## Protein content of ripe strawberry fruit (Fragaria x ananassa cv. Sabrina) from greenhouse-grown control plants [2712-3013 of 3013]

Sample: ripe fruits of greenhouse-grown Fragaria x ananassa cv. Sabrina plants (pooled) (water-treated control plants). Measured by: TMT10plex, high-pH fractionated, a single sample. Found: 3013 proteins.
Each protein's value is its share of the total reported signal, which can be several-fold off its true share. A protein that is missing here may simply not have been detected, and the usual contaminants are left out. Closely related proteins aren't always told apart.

hypothetical protein GOBAR_AA30801 (1347688217) from Gossypium barbadense: 33 ppm; trifunctional UDP-glucose 4,6-dehydratase/UDP-4-keto-6-deoxy-D-glucose 3,5-epimerase/UDP-4-keto-L-rhamnose-reductase RHM1 (703148463) from Morus notabilis: 32 ppm; peroxidase 12 precursor (1108846912) from Solanum lycopersicum: 32 ppm; putative beta-fructofuranosidase (1358147532) from Rosa chinensis: 32 ppm; apoptosis inhibitor 5-like protein API5 (1366015935) from Rosa chinensis: 32 ppm; protease Do-like 7-like protein (1335244710) from Trifolium pratense: 32 ppm; putative 2-methylene-furan-3-one reductase (1471979507) from Medicago truncatula: 32 ppm; uncharacterized protein LOC113321065 (1484699448) from Papaver somniferum: 32 ppm; hypothetical protein PRUPE_4G288400 (1139780425) from Prunus persica: 32 ppm; ferredoxin-dependent glutamate synthase, chloroplastic (1365967007) from Rosa chinensis: 32 ppm; V-type proton ATPase subunit C (1009152011) from Ziziphus jujuba: 32 ppm; ABC transporter F family member 1 isoform X1 (1226808205) from Spinacia oleracea: 32 ppm; Anthocyanidin 3-O-glucosyltransferase 1 (75288887): 32 ppm; exocyst complex component SEC3A (802592758) from Jatropha curcas: 32 ppm; putative D-amino-acid transaminase, Aminodeoxychorismate lyase (1358156679) from Rosa chinensis: 32 ppm; heat shock cognate 70 kDa protein-like (1021562320) from Arachis ipaensis: 32 ppm; syntaxin-22-like (1344027028) from Quercus suber: 32 ppm; glucose-6-phosphate 1-dehydrogenase, chloroplastic-like isoform X1 (1228804911) from Helianthus annuus: 32 ppm; Nuclear transcription factor Y subunit C (1338473823) from Trema orientale: 32 ppm; hypothetical protein CCACVL1_27940 (1137176544) from Corchorus capsularis: 32 ppm; quinolinate synthase chloroplastic (1353885553) from Prunus yedoensis: 31 ppm; Small GTPase superfamily (1201300465) from Macleaya cordata: 31 ppm; Eukaryotic initiation factor 4A-3 (1394880056) from Zea mays: 31 ppm; ADP,ATP carrier protein 3, mitochondrial isoform X1 (729405453) from Tarenaya hassleriana: 31 ppm; putative C-CAP/cofactor C-like domain-containing protein (1358170058) from Rosa chinensis: 31 ppm.
acetyl-coenzyme A synthetase, chloroplastic/glyoxysomal (1365962104) from Rosa chinensis: 31 ppm; 21 kDa protein (1366032975) from Rosa chinensis: 31 ppm; ras-related protein RABA2a-like (743764971) from Elaeis guineensis: 31 ppm; ras GTPase-activating protein-binding protein 1 (1366037644) from Rosa chinensis: 31 ppm; hypothetical protein GLYMA_03G055100 (947117443) from Glycine max: 31 ppm; methylthioribose kinase (1150131890) from Cajanus cajan: 31 ppm; ATP synthase subunit beta, mitochondrial-like (1147603429) from Ananas comosus: 31 ppm; C1_3 domain-containing protein/Thioredoxin_8 domain-containing protein (1130859368) from Cephalotus follicularis: 31 ppm; cell wall apoplastic invertase (526118167) from Vitis vinifera: 31 ppm; putative perakine reductase (1358167383) from Rosa chinensis: 31 ppm; Peptidase M1, alanine aminopeptidase/leukotriene A4 hydrolase (1338462472) from Trema orientale: 30 ppm; coatomer subunit beta-1 (225429750) from Vitis vinifera: 30 ppm; patellin-3-like (1220079174) from Prunus avium: 30 ppm; putative RNA-binding protein Luc7-like 2 (1365980522) from Rosa chinensis: 30 ppm; mitochondrial proton/calcium exchanger protein-like isoform X2 (1269966423) from Durio zibethinus: 30 ppm; unnamed protein product (1516505593) from Brassica rapa: 30 ppm; Mannose-1-phosphate guanylyltransferase 1 (1142627396) from Zea mays: 30 ppm; protein SUPPRESSOR OF K(+) TRANSPORT GROWTH DEFECT 1 (1012029576) from Arachis duranensis: 30 ppm; hypothetical protein TanjilG_03408 (1102709875) from Lupinus angustifolius: 30 ppm; importin subunit beta-1-like (1109251027) from Ipomoea nil: 30 ppm; putative Band 7 domain-containing protein (1358185406) from Rosa chinensis: 30 ppm; peptidyl-prolyl cis-trans isomerase FKBP62-like (1279093278) from Olea europaea: 29 ppm; hypothetical protein AQUCO_00200410v1 (1273180682) from Aquilegia coerulea: 29 ppm; COP9 signalosome complex subunit 4 (743861099) from Elaeis guineensis: 29 ppm; elongation factor 1-delta 2 (1352867972) from Prunus yedoensis: 29 ppm.
E3 ubiquitin-protein like (1371534190) from Actinidia chinensis: 29 ppm; 674889882 from Brassica napus: 29 ppm; serine/threonine-protein phosphatase PP1 isozyme 2 (1204893195) from Herrania umbratica: 29 ppm; mitochondrial import inner membrane translocase subunit TIM44-2 (1366029461) from Rosa chinensis: 29 ppm; aspartate aminotransferase, chloroplastic-like (1219086470) from Chenopodium quinoa: 29 ppm; probable low-specificity L-threonine aldolase 1 (1365979893) from Rosa chinensis: 29 ppm; unnamed protein product (1516537294) from Brassica rapa: 29 ppm; homeobox protein knotted-1-like 6-like (525344998) from Fragaria x: 29 ppm; Serine/threonine-protein kinase svkA, partial (1445383593) from Mucuna pruriens: 28 ppm; probable pectinesterase/pectinesterase inhibitor 61 isoform X1 (955364443) from Glycine max: 28 ppm; hypothetical protein CUMW_179380 (1315950308) from Citrus unshiu: 28 ppm; methylenetetrahydrofolate reductase 1-like (672129033) from Phoenix dactylifera: 28 ppm; hypothetical protein GOBAR_DD21854 (1344107384) from Gossypium barbadense: 28 ppm; probable fructokinase-7 isoform X1 (1350347691) from Citrus clementina: 28 ppm; Syntaxin-81 like (1371536581) from Actinidia chinensis: 28 ppm; putative ubiquitin-conjugating enzyme/RWD, steadiness box (SB) domain-containing protein (1358163581) from Rosa chinensis: 28 ppm; 50S ribosomal protein HLP, mitochondrial isoform X1 (1492083935) from Phoenix dactylifera: 28 ppm; spermidine synthase 1 (1204920567) from Herrania umbratica: 28 ppm; 1143696959 from Rosa hybrid: 28 ppm; heat shock cognate 70 kDa protein 2-like (747061943) from Sesamum indicum: 28 ppm; ruBisCO large subunit-binding protein subunit beta, chloroplastic (1229788653) from Momordica charantia: 28 ppm; putative endoribonuclease XendoU (1358144111) from Rosa chinensis: 27 ppm; vacuolar protein-sorting-associated protein 11 homolog isoform X1 (1344021394) from Quercus suber: 27 ppm; putative glucan 1,3-alpha-glucosidase (1358175033) from Rosa chinensis: 27 ppm; phenylalanine ammonia-lyase (1002241727) from Oryza sativa: 27 ppm.
vesicle-fusing ATPase-like (1175889337) from Phalaenopsis equestris: 27 ppm; dynamin-related protein 1E-like isoform X1 (1435121113) from Panicum hallii: 27 ppm; cytochrome c oxidase subunit 5b-2, mitochondrial-like (1150162056) from Cajanus cajan: 27 ppm; putative mediator of RNA polymerase II transcription subunit 32 (1358149174) from Rosa chinensis: 26 ppm; putative legumain protein (1358153442) from Rosa chinensis: 26 ppm; resistance protein, partial (1243275163) from Arachis hypogaea: 26 ppm; hypothetical protein AQUCO_07400094v1 (1273146223) from Aquilegia coerulea: 26 ppm; sterol 3-beta-glucosyltransferase UGT80A2 (1353881046) from Prunus yedoensis: 26 ppm; perakine reductase-like isoform X3 (1278994632) from Olea europaea: 26 ppm; vesicle transport v-SNARE 13 (1365963729) from Rosa chinensis: 26 ppm; annexin-like protein RJ4 (1365952590) from Rosa chinensis: 26 ppm; hypothetical protein GOBAR_DD24726 (1344104223) from Gossypium barbadense: 26 ppm; coatomer subunit gamma (1279798666) from Cucurbita moschata: 26 ppm; hypothetical protein RchiOBHm_Chr2g0173241 (1358179572) from Rosa chinensis: 26 ppm; protein GRIP-like (1365971882) from Rosa chinensis: 26 ppm; putative DNA helicase (1358150469) from Rosa chinensis: 26 ppm; aminopeptidase P1-like protein (1427940515) from Lotus japonicus: 26 ppm; uncharacterized protein LOC110667038 isoform X1 (1216973378) from Hevea brasiliensis: 26 ppm; putative cytidine and deoxycytidylate deaminase, zinc-binding, Cytidine deaminase-like protein (1191646549) from Helianthus annuus: 26 ppm; putative ribosomal protein L1 (1358175691) from Rosa chinensis: 26 ppm; protein TOC75-3, chloroplastic isoform X1 (1009115055) from Ziziphus jujuba: 26 ppm; guanylate-binding protein 1 (703155313) from Morus notabilis: 26 ppm; anthocyanidin synthase (1146000771) from Rubus idaeus: 26 ppm; S-adenosylmethionine synthase 2 (223635284): 25 ppm; hypothetical protein GOBAR_DD17753 (1344111831) from Gossypium barbadense: 25 ppm.
calcium-dependent protein kinase 20-like isoform X2 (1147577109) from Ananas comosus: 25 ppm; branched-chain-amino-acid aminotransferase 2, chloroplastic isoform X1 (566157467) from Populus trichocarpa: 25 ppm; bifunctional aspartate aminotransferase and glutamate/aspartate-prephenate aminotransferase-like (1228852288) from Helianthus annuus: 25 ppm; mitochondrial alternative oxidase 2a (1239818838) from Daucus carota: 25 ppm; putative Mago nashi protein (1358182938) from Rosa chinensis: 25 ppm; topless-related protein 1 (1204930599) from Herrania umbratica: 25 ppm; hypothetical protein L195_g000216 (1335244854) from Trifolium pratense: 25 ppm; putative carbonic anhydrase (1358149842) from Rosa chinensis: 25 ppm; cinnamoyl-CoA reductase 1-like (1365937589) from Rosa chinensis: 25 ppm; exocyst complex component SEC6 isoform X1 (1375921240) from Populus trichocarpa: 25 ppm; protein phosphatase 2A (1200166435) from Triadica sebifera: 25 ppm; Meth_synt_2 domain-containing protein/Meth_synt_1 domain-containing protein (1130841651) from Cephalotus follicularis: 25 ppm; IAA-amino acid hydrolase ILR1-like 4 (1484735417) from Papaver somniferum: 25 ppm; citrate synthase, mitochondrial (1365944001) from Rosa chinensis: 25 ppm; protein DJ-1 homolog B (731431994) from Vitis vinifera: 25 ppm; putative transcription factor WD40-like family (1358145762) from Rosa chinensis: 25 ppm; hypothetical protein C2845_PM01G25360 (1492276809) from Panicum miliaceum: 25 ppm; leucoanthocyanidin dioxygenase (1366047644) from Rosa chinensis: 24 ppm; putative vacuolar protein sorting protein 26 related protein (1358186031) from Rosa chinensis: 24 ppm; putative cullin repeat-like-containing domain, exocyst complex component Exo84 (1358177480) from Rosa chinensis: 24 ppm; phenylalanine ammonia-lyase G2B (802550986) from Jatropha curcas: 24 ppm; hypothetical protein CUMW_014720 (1315971728) from Citrus unshiu: 24 ppm; GTP-binding protein like (1371506823) from Actinidia chinensis: 24 ppm; Vesicle coat complex COPI, beta subunit (1276254942) from Handroanthus impetiginosus: 24 ppm; hypothetical protein POPTR_014G195700 (1334290623) from Populus trichocarpa: 24 ppm.
putative dolichyl-diphosphooligosaccharide--protein glycotransferase (1358184323) from Rosa chinensis: 24 ppm; chaperonin CPN60, mitochondrial (729472764) from Tarenaya hassleriana: 24 ppm; diphosphomevalonate decarboxylase MVD2, peroxisomal (1009119447) from Ziziphus jujuba: 24 ppm; Protein phosphatase 2C (PP2C)-like domain (1201314506) from Macleaya cordata: 24 ppm; hypothetical protein CUMW_092700 (1315962112) from Citrus unshiu: 24 ppm; protein decapping 5 isoform X1 (1365990736) from Rosa chinensis: 23 ppm; Leucine--tRNA ligase, cytoplasmic (1271048466) from Capsicum annuum: 23 ppm; acetolactate synthase 2, chloroplastic-like (1366033440) from Rosa chinensis: 23 ppm; uncharacterized protein LOC111023955 isoform X2 (1229806430) from Momordica charantia: 23 ppm; heat shock 70 kDa protein (1117337417) from Lupinus angustifolius: 23 ppm; hypothetical protein TanjilG_04188 (1102713717) from Lupinus angustifolius: 23 ppm; calcium-transporting ATPase 10, plasma membrane-type isoform X1 (1162516855) from Prunus persica: 23 ppm; Phosphatidylinositol transfer protein SEC14 (1276253120) from Handroanthus impetiginosus: 23 ppm; biotin carboxylase 1, chloroplastic-like isoform X2 (1344010602) from Quercus suber: 23 ppm; tubulin-folding cofactor C (1365969254) from Rosa chinensis: 23 ppm; UDP-glucose 4,6-dehydratase (1271064494) from Capsicum annuum: 23 ppm; protein SSUH2 homolog isoform X1 (1162566359) from Prunus persica: 23 ppm; hypothetical protein DM860_006701 (1408180483) from Cuscuta australis: 23 ppm; hypothetical protein GOBAR_AA29939 (1347689360) from Gossypium barbadense: 23 ppm; hypothetical protein CQW23_08141 (1271029266) from Capsicum baccatum: 23 ppm; alpha-aminoadipic semialdehyde synthase-like isoform X1 (1204890805) from Herrania umbratica: 23 ppm; Cyt-b5 domain-containing protein (1130839931) from Cephalotus follicularis: 23 ppm; brefeldin A-inhibited guanine nucleotide-exchange protein 5-like isoform X4 (1117348280) from Lupinus angustifolius: 22 ppm; unnamed protein product (1516508437) from Brassica rapa: 22 ppm; 3-ketoacyl-CoA thiolase 2, peroxisomal (1009140196) from Ziziphus jujuba: 22 ppm.
ribulose bisphosphate carboxylase/oxygenase activase, chloroplastic-like (1365975149) from Rosa chinensis: 22 ppm; zinc finger protein ZPR1-like (1484698595) from Papaver somniferum: 22 ppm; probable alpha-mannosidase At5g13980 (1249664722) from Brassica napus: 22 ppm; plastid-lipid-associated protein 6, chloroplastic (1365991300) from Rosa chinensis: 22 ppm; ubiquitin-activating enzyme E1 1 (731331706) from Beta vulgaris: 22 ppm; probable carboxylesterase 12 (1220081325) from Prunus avium: 22 ppm; methionine gamma-lyase-like (1117483350) from Lupinus angustifolius: 22 ppm; uncharacterized protein A4U43_C08F29130 (1141980140) from Asparagus officinalis: 22 ppm; probable methionine--tRNA ligase (1365941906) from Rosa chinensis: 22 ppm; probable methyltransferase PMT17 isoform X1 (1130638874) from Elaeis guineensis: 22 ppm; uncharacterized protein A4U43_C01F35020 (1142001178) from Asparagus officinalis: 22 ppm; phenylalanine ammonia-lyase (1376451481) from Dianthus caryophyllus: 22 ppm; uncharacterized protein LOC111016418 (1229788245) from Momordica charantia: 22 ppm; RNA polymerase II-associated protein 3-like isoform X1 (1365984920) from Rosa chinensis: 22 ppm; ATP synthase beta subunit, partial (chloroplast) (14718113) from Limnanthes douglasii: 22 ppm; plastid-lipid-associated protein, chloroplastic-like (1009180976) from Ziziphus jujuba: 21 ppm; B-cell receptor-associated protein 31 (1220070063) from Prunus avium: 21 ppm; hypothetical protein BRADI_1g00730v3 (944076622) from Brachypodium distachyon: 21 ppm; temperature-induced lipocalin-1 (1365971062) from Rosa chinensis: 21 ppm; 2-methylene-furan-3-one reductase (1353902347) from Prunus yedoensis: 21 ppm; hypothetical protein CRG98_033023 (1305231788) from Punica granatum: 21 ppm; ras-related protein RGP1-like (743767343) from Elaeis guineensis: 21 ppm; Small ubiquitin-related modifier 1, partial (1445376415) from Mucuna pruriens: 21 ppm; AAA-ATPase At3g50940-like (1229759881) from Momordica charantia: 21 ppm; peptidyl-prolyl cis-trans isomerase CYP19-3 (1389809877) from Cynara cardunculus: 21 ppm.
3-hydroxyisobutyryl-CoA hydrolase-like protein 3, mitochondrial isoform X5 (1527581086) from Coffea arabica: 21 ppm; aluminum-activated malate transporter 4 (1365991318) from Rosa chinensis: 21 ppm; putative initiation factor eIF-4 gamma, MA3 (1358142648) from Rosa chinensis: 21 ppm; threonine--tRNA ligase, mitochondrial 1 (357485977) from Medicago truncatula: 21 ppm; nudix hydrolase 19, chloroplastic (1229779740) from Momordica charantia: 21 ppm; elongation factor 1-gamma 2-like (1150724965) from Asparagus officinalis: 21 ppm; HSP70 domain-containing protein (1130834947) from Cephalotus follicularis: 20 ppm; hypothetical protein PRUPE_2G328200 (1139792518) from Prunus persica: 20 ppm; carotenoid 9,10(9',10')-cleavage dioxygenase 1 (1389770242) from Cynara cardunculus: 20 ppm; heat shock 70 kDa protein (951014217) from Vigna radiata: 20 ppm; hypothetical protein CCACVL1_05415 (1137232517) from Corchorus capsularis: 20 ppm; prohibitin-3, mitochondrial (955316300) from Glycine max: 20 ppm; glucose-1-phosphate adenylyltransferase small subunit 2, chloroplastic (1109270077) from Ipomoea nil: 20 ppm; D-3-phosphoglycerate dehydrogenase 1, chloroplastic-like (1344081070) from Quercus suber: 20 ppm; MPBQ/MSBQ methyltransferase 2 (1387806451) from Artemisia annua: 20 ppm; protein transport protein SEC31 homolog B (566186535) from Populus trichocarpa: 20 ppm; glutamate decarboxylase 1-like (1281014074) from Cucurbita maxima: 20 ppm; pumilio homolog 24 (1365991440) from Rosa chinensis: 20 ppm; 4-alpha-glucanotransferase, chloroplastic/amyloplastic (1365968611) from Rosa chinensis: 20 ppm; stromal 70 kDa heat shock-related protein, chloroplastic-like (1389730977) from Cynara cardunculus: 20 ppm; putative translation initiation factor 3 complex subunit L (1358153010) from Rosa chinensis: 20 ppm; protein FREE1 (727574181) from Camelina sativa: 20 ppm; heterogeneous nuclear ribonucleoprotein H (1365968315) from Rosa chinensis: 20 ppm; serine/threonine-protein phosphatase PP1 isozyme 3-like (1220050123) from Prunus avium: 19 ppm; endoplasmin homolog (1269921424) from Durio zibethinus: 19 ppm.
phospholipase D alpha 1 precursor (1387787197) from Artemisia annua: 19 ppm; putative mitochondrial carrier protein (1358183930) from Rosa chinensis: 19 ppm; CBS domain-containing protein CBSCBSPB1 isoform X1 (1366048332) from Rosa chinensis: 19 ppm; hypothetical protein AQUCO_00400584v1 (1273178078) from Aquilegia coerulea: 19 ppm; protein C2-DOMAIN ABA-RELATED 4-like (1366054103) from Rosa chinensis: 19 ppm; putative endopeptidase Clp (1358143520) from Rosa chinensis: 19 ppm; putative protein-serine/threonine phosphatase (1358143098) from Rosa chinensis: 19 ppm; ATP synthase subunit beta, mitochondrial (951027555) from Vigna radiata: 19 ppm; tryptophan synthase beta chain 1 (357459333) from Medicago truncatula: 19 ppm; protein transport protein SEC31 homolog B-like isoform X1 (1269970520) from Durio zibethinus: 19 ppm; basic salivary proline-rich protein 2 (1009134483) from Ziziphus jujuba: 19 ppm; hypothetical protein RchiOBHm_Chr3g0458711 (1358168058) from Rosa chinensis: 19 ppm; bifunctional purple acid phosphatase 26 (802666105) from Jatropha curcas: 18 ppm; hypothetical protein CCACVL1_15349 (1137207614) from Corchorus capsularis: 18 ppm; Mitochondrial import inner membrane translocase subunit TIM44-2 like (1371498551) from Actinidia chinensis: 18 ppm; eukaryotic translation initiation factor 4G (1220072581) from Prunus avium: 18 ppm; hypothetical protein BRARA_I02005 (1476374500) from Brassica rapa: 18 ppm; hypothetical protein GOBAR_DD02008 (1344128652) from Gossypium barbadense: 18 ppm; golgin candidate 1 isoform X1 (1220042761) from Prunus avium: 18 ppm; protein-tyrosine-phosphatase PTP1 isoform X1 (1366018457) from Rosa chinensis: 18 ppm; putative aldo-keto reductase 1 (1445423048) from Mucuna pruriens: 18 ppm; NAD-dependent malic enzyme (1387763410) from Artemisia annua: 17 ppm; aldehyde dehydrogenase family 2 member B7, mitochondrial (951064875) from Vigna radiata: 17 ppm; codeine O-demethylase-like (1220052198) from Prunus avium: 17 ppm; V-type proton ATPase subunit C-like (1150153772) from Cajanus cajan: 17 ppm.
uncharacterized protein LOC112503899 (1389737684) from Cynara cardunculus: 17 ppm; uncharacterized protein LOC112182553 isoform X1 (1365952397) from Rosa chinensis: 17 ppm; topless-related protein 4 isoform X1 (571535687) from Glycine max: 17 ppm; glutamine--tRNA ligase (1002271251) from Oryza sativa: 17 ppm; uncharacterized protein LOC100245921 (225460498) from Vitis vinifera: 17 ppm; methionine gamma-lyase (1220060640) from Prunus avium: 17 ppm; putative START-like domain, Bet v I type allergen (1358164856) from Rosa chinensis: 17 ppm; protein SIEVE ELEMENT OCCLUSION B-like (1365997967) from Rosa chinensis: 17 ppm; myosin-17-like (1226782290) from Spinacia oleracea: 17 ppm; Proteasome component (PCI) domain (1201311650) from Macleaya cordata: 17 ppm; probable methionine--tRNA ligase (596019474) from Prunus persica: 17 ppm; hypothetical protein TanjilG_19652 (1102708833) from Lupinus angustifolius: 17 ppm; probable nucleoredoxin 1 (1150734779) from Asparagus officinalis: 17 ppm; Peptidyl-prolyl cis-trans isomerase CYP18-1 (1394861540) from Zea mays: 17 ppm; ubiquitin-like modifier-activating enzyme 5 isoform X1 (1375908140) from Populus trichocarpa: 17 ppm; Aminotransferase class-III (1137179214) from Corchorus capsularis: 17 ppm; elongation factor 1-alpha-like, partial (1175880999) from Phalaenopsis equestris: 16 ppm; putative alkane 1-monooxygenase (1358166949) from Rosa chinensis: 16 ppm; polyadenylate-binding protein-interacting protein 11-like (1366052277) from Rosa chinensis: 16 ppm; hypothetical protein PRUPE_6G127200 (1139766432) from Prunus persica: 16 ppm; beta-amyrin synthase-like (1220067078) from Prunus avium: 16 ppm; Mini-chromosome maintenance, DNA-dependent ATPase (1137190697) from Corchorus capsularis: 16 ppm; putative pyruvate kinase (1358161728) from Rosa chinensis: 16 ppm; superoxide dismutase (1204901397) from Herrania umbratica: 16 ppm; serine/threonine-protein phosphatase 2A 65 kDa regulatory subunit A beta isoform (255541788) from Ricinus communis: 16 ppm.
tripeptidyl-peptidase 2 (1220080989) from Prunus avium: 16 ppm; glutamate decarboxylase 1-like (1150718949) from Asparagus officinalis: 16 ppm; ribulose-1,5-bisphosphate carboxylase/oxygenase large subunit, partial (chloroplast) (47604690) from Tacca sp. 14312: 16 ppm; major allergen Pru ar 1-like isoform X1 (1220038767) from Prunus avium: 16 ppm; hypothetical protein CCACVL1_13583 (1137211259) from Corchorus capsularis: 16 ppm; GTP-binding protein SAR1A-like (1227937278) from Carica papaya: 15 ppm; putative exportin-1/Importin-beta (1358167504) from Rosa chinensis: 15 ppm; putative geranylgeranyl diphosphate synthase (1358150563) from Rosa chinensis: 15 ppm; protein ROOT HAIR DEFECTIVE 3-like (1111069372) from Nicotiana attenuata: 15 ppm; putative nucleotide-binding alpha-beta plait domain, nuclear transport factor 2, NTF2-like protein (1358151237) from Rosa chinensis: 15 ppm; hypothetical protein GLYMA_09G137200 (947089799) from Glycine max: 15 ppm; transmembrane 9 superfamily member 1-like (1279007574) from Olea europaea: 15 ppm; dihydropyrimidinase (1366010077) from Rosa chinensis: 15 ppm; AP-4 complex subunit epsilon-like (729427164) from Tarenaya hassleriana: 15 ppm; malate dehydrogenase, glyoxysomal isoform X1 (802646233) from Jatropha curcas: 15 ppm; Peptidase (1338422575) from Parasponia andersonii: 15 ppm; putative proteasome component (PCI) domain, tetratricopeptide-like helical domain-containing protein (1358148430) from Rosa chinensis: 15 ppm; uncharacterized protein A4U43_C06F7130 (1141985155) from Asparagus officinalis: 15 ppm; sucrose synthase-like (1389803798) from Cynara cardunculus: 15 ppm; ferredoxin--NADP reductase, leaf isozyme (1387806146) from Artemisia annua: 15 ppm; NADPH-dependent thioredoxin reductase 3 (1365981793) from Rosa chinensis: 15 ppm; zinc finger protein ZPR1-like (1366009595) from Rosa chinensis: 15 ppm; beta-amylase 1, chloroplastic (1344036732) from Quercus suber: 14 ppm; Methyltransf_2 domain-containing protein/Dimerisation domain-containing protein (1130846201) from Cephalotus follicularis: 14 ppm; uncharacterized protein A4U43_C07F6720 (1141981444) from Asparagus officinalis: 14 ppm.
allene oxide synthase 1, chloroplastic-like (1269863353) from Durio zibethinus: 14 ppm; putative Sec7 domain, mon2, dimerization and cyclophilin-binding domain-containing protein (1358172668) from Rosa chinensis: 14 ppm; 60S ribosomal protein L13a-4 (1366032538) from Rosa chinensis: 14 ppm; fructose-bisphosphate aldolase, cytoplasmic isozyme-like (1279085343) from Olea europaea: 14 ppm; elongation factor 2-like (1278996631) from Olea europaea: 14 ppm; mannose-1-phosphate guanylyltransferase 1 (1365953493) from Rosa chinensis: 14 ppm; probable 26S proteasome non-ATPase regulatory subunit 3 (672172102) from Phoenix dactylifera: 14 ppm; topless-related protein 4 (1365963332) from Rosa chinensis: 14 ppm; eukaryotic peptide chain release factor GTP-binding subunit erf3a-like protein, partial (1335212541) from Trifolium pratense: 14 ppm; hypothetical protein AQUCO_01900068v1 (1273161694) from Aquilegia coerulea: 14 ppm; nicotinate phosphoribosyltransferase 2 isoform X1 (769808833) from Amborella trichopoda: 13 ppm; serine/threonine-protein phosphatase 2A 65 kDa regulatory subunit A beta isoform (1389778561) from Cynara cardunculus: 13 ppm; AP-2 complex subunit alpha-1-like (1484718286) from Papaver somniferum: 13 ppm; alcohol dehydrogenase 1 (672126212) from Phoenix dactylifera: 13 ppm; prostaglandin E synthase 2-like (1220037199) from Prunus avium: 13 ppm; WHEP-TRS domain-containing protein/tRNA-synt_2b domain-containing protein/HGTP_anticodon domain-containing protein (1130847476) from Cephalotus follicularis: 12 ppm; 6-phosphogluconate dehydrogenase, decarboxylating 2, chloroplastic (1484647459) from Papaver somniferum: 12 ppm; cytosolic isocitrate dehydrogenase (1149787569) from Aegilops tauschii: 12 ppm; multisite-specific tRNA:(cytosine-C(5))-methyltransferase-like (1365968018) from Rosa chinensis: 12 ppm; SEC1 family transport protein SLY1-like (1216966820) from Hevea brasiliensis: 12 ppm; Chalcone synthase 2 (116381): 12 ppm; hypothetical protein CDL15_Pgr017721 (1208513355) from Punica granatum: 11 ppm; phospholipase D alpha 1 (731407249) from Vitis vinifera: 11 ppm; hypothetical protein GOBAR_AA25810 (1347694563) from Gossypium barbadense: 11 ppm; protein CYPRO4 (359475193) from Vitis vinifera: 10 ppm.
Protein transport protein SEC31 B like (1371513812) from Actinidia chinensis: 9.2 ppm; aquaporin-like (526118030) from Vitis vinifera: 7.4 ppm.